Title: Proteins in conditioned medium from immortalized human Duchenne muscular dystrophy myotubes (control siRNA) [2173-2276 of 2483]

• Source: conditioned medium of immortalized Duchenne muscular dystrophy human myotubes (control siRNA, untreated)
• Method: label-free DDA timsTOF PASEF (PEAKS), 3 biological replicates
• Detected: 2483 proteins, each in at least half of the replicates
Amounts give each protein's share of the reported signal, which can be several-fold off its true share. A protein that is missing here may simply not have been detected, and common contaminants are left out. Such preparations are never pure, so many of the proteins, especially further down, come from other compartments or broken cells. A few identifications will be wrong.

2173. PYHIN1 – Pyrin and HIN domain-containing protein 1 | 3.1 ppm, usual location: nucleus and nucleoplasm
2174. LUC7L2 – Putative RNA-binding protein Luc7-like 2 | 3.1 ppm, found in 2 of 3, usual location: nucleus and nucleoplasm
2175. EIF1AX – Eukaryotic translation initiation factor 1A, X-chromosomal | 3.1 ppm, found in 2 of 3, usual location: cytoplasm
2176. SPON2 – Spondin-2 | 3.1 ppm, usual location: secreted and extracellular space
2177. DDX19A – ATP-dependent RNA helicase DDX19A | 3.1 ppm, found in 2 of 3, usual location: cytoplasm and nucleus
2178. PHF5A – PHD finger-like domain-containing protein 5A | 3.1 ppm, usual location: nucleus
2179. PLXDC2 – Plexin domain-containing protein 2 | 3.1 ppm, usual location: membrane
2180. PCBD2 – Pterin-4-alpha-carbinolamine dehydratase 2 | 3.1 ppm
2181. WBP2 – WW domain-binding protein 2 | 3.1 ppm, usual location: cytoplasm and nucleus
2182. USP10 – Ubiquitin carboxyl-terminal hydrolase 10 | 3.1 ppm, usual location: cytoplasm and nucleus
2183. HMBS – Porphobilinogen deaminase | 3.1 ppm, usual location: cytoplasm and cytosol
2184. PPP1CC – Serine/threonine-protein phosphatase PP1-gamma catalytic subunit | 3 ppm, usual location: cytoplasm and nucleus
2185. VPS36 – Vacuolar protein-sorting-associated protein 36 | 3 ppm, usual location: cytoplasm and endosome
2186. CTNNBL1 – Beta-catenin-like protein 1 | 3 ppm, found in 2 of 3, usual location: nucleus and cytoplasm
2187. RPL35A – Large ribosomal subunit protein eL33 | 3 ppm, found in 2 of 3, usual location: cytoplasm
2188. EIF5B – Eukaryotic translation initiation factor 5B | 3 ppm, found in 2 of 3, usual location: cytoplasm
2189. NDUFS4 – NADH dehydrogenase [ubiquinone] iron-sulfur protein 4, mitochondrial | 3 ppm, found in 2 of 3, usual location: mitochondrion
2190. FUBP3 – Far upstream element-binding protein 3 | 3 ppm, found in 2 of 3, usual location: nucleus
2191. CD55 – Complement decay-accelerating factor | 3 ppm, found in 2 of 3, usual location: cell membrane and secreted
2192. LIN7A – Protein lin-7 homolog A | 2.9 ppm, found in 2 of 3, usual location: cell membrane and basolateral cell membrane
2193. DOHH – Deoxyhypusine hydroxylase | 2.9 ppm
2194. TACC2 – Transforming acidic coiled-coil-containing protein 2 | 2.9 ppm, found in 2 of 3, usual location: cytoplasm and nucleus
2195. PPP2R2D – Serine/threonine-protein phosphatase 2A 55 kDa regulatory subunit B delta isoform | 2.9 ppm, usual location: cytoplasm
2196. OSGEP – tRNA N6-adenosine threonylcarbamoyltransferase | 2.9 ppm, usual location: cytoplasm and nucleus
2197. ATXN7L3B – Ataxin-7-like protein 3B | 2.9 ppm, found in 2 of 3, usual location: cytoplasm
2198. GPN1 – GPN-loop GTPase 1 | 2.9 ppm, usual location: cytoplasm and nucleus
2199. TGFB3 – Transforming growth factor beta-3 proprotein | 2.9 ppm, found in 2 of 3, usual location: secreted and extracellular space
2200. CLUH – Clustered mitochondria protein homolog | 2.9 ppm, found in 2 of 3, usual location: cytoplasm and cytoplasmic granule
2201. UBE2B – Ubiquitin-conjugating enzyme E2 B | 2.9 ppm, usual location: cell membrane and nucleus
2202. SPAG7 – Sperm-associated antigen 7 | 2.9 ppm, usual location: nucleus
2203. HIKESHI – Protein Hikeshi | 2.9 ppm, found in 2 of 3, usual location: cytoplasm and cytosol
2204. MAPK8IP3 – C-Jun-amino-terminal kinase-interacting protein 3 | 2.8 ppm, found in 2 of 3, usual location: cytoplasm and Golgi
2205. NUDT14 – Uridine diphosphate glucose pyrophosphatase NUDT14 | 2.8 ppm, found in 2 of 3, usual location: cytoplasm
2206. ASPH – Aspartyl/asparaginyl beta-hydroxylase | 2.8 ppm, usual location: endoplasmic reticulum and sarcoplasmic reticulum membrane
2207. CXCL8 – Interleukin-8 | 2.8 ppm, found in 2 of 3, usual location: secreted
2208. LRBA – Lipopolysaccharide-responsive and beige-like anchor protein | 2.8 ppm, usual location: cell membrane and endoplasmic reticulum
2209. DNAJC7 – DnaJ homolog subfamily C member 7 | 2.8 ppm, found in 2 of 3, usual location: cytoplasm and nucleus
2210. HSD17B10 – 3-hydroxyacyl-CoA dehydrogenase type-2 | 2.8 ppm, usual location: mitochondrion
2211. USP9X – Ubiquitin carboxyl-terminal hydrolase 9X | 2.8 ppm, found in 2 of 3, usual location: cytoplasm and cytosol
2212. NMI – N-myc-interactor | 2.8 ppm, found in 2 of 3, usual location: cytoplasm and nucleus
2213. KXD1 – KxDL motif-containing protein 1 | 2.8 ppm, usual location: lysosome
2214. TBC1D13 – TBC1 domain family member 13 | 2.7 ppm, found in 2 of 3, usual location: membrane and cytoplasm
2215. ACOT9 – Acyl-coenzyme A thioesterase 9, mitochondrial | 2.7 ppm, found in 2 of 3, usual location: mitochondrion
2216. PLCD1 – 1-phosphatidylinositol 4,5-bisphosphate phosphodiesterase delta-1 | 2.7 ppm, found in 2 of 3
2217. DTX3L – E3 ubiquitin-protein ligase DTX3L | 2.7 ppm, found in 2 of 3, usual location: cytoplasm and nucleus
2218. SNX27 – Sorting nexin-27 | 2.7 ppm, found in 2 of 3, usual location: early endosome membrane and cytoplasm
2219. HMGB3 – High mobility group protein B3 | 2.7 ppm, found in 2 of 3, usual location: nucleus and chromosome
2220. MEGF8 – Multiple epidermal growth factor-like domains protein 8 | 2.7 ppm, usual location: membrane
2221. ANKFY1 – Rabankyrin-5 | 2.7 ppm, usual location: cytoplasm and endosome membrane
2222. RPS13 – Small ribosomal subunit protein uS15 | 2.7 ppm, found in 2 of 3, usual location: cytoplasm and nucleus
2223. TATDN1 – Deoxyribonuclease TATDN1 | 2.7 ppm, found in 2 of 3, usual location: nucleus
2224. OSBP – Oxysterol-binding protein 1 | 2.7 ppm, found in 2 of 3, usual location: cytoplasm and cytosol
2225. TMED4 – Transmembrane emp24 domain-containing protein 4 | 2.6 ppm, usual location: endoplasmic reticulum
2226. MTR – Methionine synthase | 2.6 ppm, usual location: cytoplasm
2227. RABGEF1 – Rab5 GDP/GTP exchange factor | 2.6 ppm, found in 2 of 3, usual location: cytoplasm and early endosome
2228. BAIAP2 – BAR/IMD domain-containing adapter protein 2 | 2.6 ppm, found in 2 of 3, usual location: cytoplasm and membrane
2229. DNAJB9 – DnaJ homolog subfamily B member 9 | 2.6 ppm, found in 2 of 3, usual location: endoplasmic reticulum
2230. GNG12 – Guanine nucleotide-binding protein G(I)/G(S)/G(O) subunit gamma-12 | 2.6 ppm, found in 2 of 3, usual location: cell membrane
2231. EPM2AIP1 – EPM2A-interacting protein 1 | 2.6 ppm, found in 2 of 3, usual location: endoplasmic reticulum
2232. B3GAT3 – Galactosylgalactosylxylosylprotein 3-beta-glucuronosyltransferase 3 | 2.6 ppm, found in 2 of 3, usual location: Golgi
2233. BABAM1 – BRISC and BRCA1-A complex member 1 | 2.6 ppm, usual location: cytoplasm and nucleus
2234. PDCD10 – Programmed cell death protein 10 | 2.6 ppm, usual location: cytoplasm and Golgi
2235. GEMIN5 – Gem-associated protein 5 | 2.6 ppm, usual location: nucleus and nucleoplasm
2236. NMT1 – Glycylpeptide N-tetradecanoyltransferase 1 | 2.6 ppm, found in 2 of 3, usual location: cytoplasm and cytosol
2237. XPO5 – Exportin-5 | 2.6 ppm, usual location: nucleus and cytoplasm
2238. TNFAIP8L3 – Tumor necrosis factor alpha-induced protein 8-like protein 3 | 2.6 ppm, usual location: cytoplasm and cell membrane
2239. TPMT – Thiopurine S-methyltransferase | 2.6 ppm, found in 2 of 3, usual location: cytoplasm
2240. GSTK1 – Glutathione S-transferase kappa 1 | 2.6 ppm, usual location: peroxisome
2241. YLPM1 – YLP motif-containing protein 1 | 2.6 ppm, usual location: nucleus
2242. TPD52L1 – Tumor protein D53 | 2.5 ppm, found in 2 of 3
2243. TTC9 – Tetratricopeptide repeat protein 9A | 2.5 ppm, found in 2 of 3
2244. CNP – 2',3'-cyclic-nucleotide 3'-phosphodiesterase | 2.5 ppm, usual location: membrane and melanosome
2245. SUPT5H – Transcription elongation factor SPT5 | 2.5 ppm, usual location: nucleus
2246. FAM98A – Protein FAM98A | 2.5 ppm, found in 2 of 3
2247. LSM14B – Protein LSM14 homolog B | 2.5 ppm, usual location: cytoplasm and cytoplasmic ribonucleoprotein granule
2248. ADISSP – Adipose-secreted signaling protein | 2.5 ppm, found in 2 of 3, usual location: secreted
2249. ANTXR2 – Anthrax toxin receptor 2 | 2.5 ppm, found in 2 of 3, usual location: cell membrane and endoplasmic reticulum
2250. XRN2 – 5'-3' exoribonuclease 2 | 2.5 ppm, found in 2 of 3, usual location: nucleus and nucleolus
2251. SNX5 – Sorting nexin-5 | 2.5 ppm, usual location: endosome and early endosome
2252. RRAS – Ras-related protein R-Ras | 2.5 ppm, usual location: cell membrane
2253. RALA – Ras-related protein Ral-A | 2.5 ppm, usual location: cell membrane and cleavage furrow
2254. CASK – Peripheral plasma membrane protein CASK | 2.5 ppm, usual location: nucleus and cytoplasm
2255. SMAD4 – Mothers against decapentaplegic homolog 4 | 2.5 ppm, found in 2 of 3, usual location: cytoplasm and nucleus
2256. PPP1R12B – Protein phosphatase 1 regulatory subunit 12B | 2.5 ppm, found in 2 of 3, usual location: cytoplasm and cytoskeleton
2257. SAR1B – Small COPII coat GTPase SAR1B | 2.5 ppm, usual location: endoplasmic reticulum and Golgi
2258. RPL32 – Large ribosomal subunit protein eL32 | 2.5 ppm, found in 2 of 3, usual location: cytoplasm
2259. NOP58 – Nucleolar protein 58 | 2.4 ppm, usual location: nucleus and nucleolus
2260. ZFAND6 – AN1-type zinc finger protein 6 | 2.4 ppm, usual location: cytoplasm
2261. CUL4B – Cullin-4B | 2.4 ppm, found in 2 of 3, usual location: cytoplasm and nucleus
2262. COA6 – Cytochrome c oxidase assembly factor 6 homolog | 2.4 ppm, found in 2 of 3, usual location: mitochondrion
2263. ADAMTS2 – A disintegrin and metalloproteinase with thrombospondin motifs 2 | 2.4 ppm, found in 2 of 3, usual location: secreted and extracellular space
2264. SHFL – Shiftless antiviral inhibitor of ribosomal frameshifting protein | 2.4 ppm, found in 2 of 3, usual location: cytoplasm and nucleus
2265. FAM120A – Constitutive coactivator of PPAR-gamma-like protein 1 | 2.4 ppm, usual location: cytoplasm and cell membrane
2266. MEAK7 – MTOR-associated protein MEAK7 | 2.4 ppm, found in 2 of 3, usual location: membrane and cytoplasm
2267. EHD4 – EH domain-containing protein 4 | 2.4 ppm, found in 2 of 3, usual location: early endosome membrane and recycling endosome membrane
2268. APIP – Methylthioribulose-1-phosphate dehydratase | 2.4 ppm, usual location: cytoplasm
2269. CTSO – Cathepsin O | 2.4 ppm, usual location: lysosome
2270. GOLGA3 – Golgin subfamily A member 3 | 2.3 ppm, found in 2 of 3, usual location: cytoplasm and Golgi
2271. YJ005 – Uncharacterized protein FLJ45252 | 2.3 ppm
2272. EML4 – Echinoderm microtubule-associated protein-like 4 | 2.3 ppm, found in 2 of 3, usual location: cytoplasm and cytoskeleton
2273. SCAF4 – SR-related and CTD-associated factor 4 | 2.3 ppm, usual location: nucleus
2274. RPS24 – Small ribosomal subunit protein eS24 | 2.3 ppm, usual location: cytoplasm and nucleus
2275. PRPSAP2 – Phosphoribosyl pyrophosphate synthase-associated protein 2 | 2.3 ppm, found in 2 of 3
2276. TSC22D1 – TSC22 domain family protein 1 | 2.3 ppm, found in 2 of 3, usual location: cytoplasm and nucleus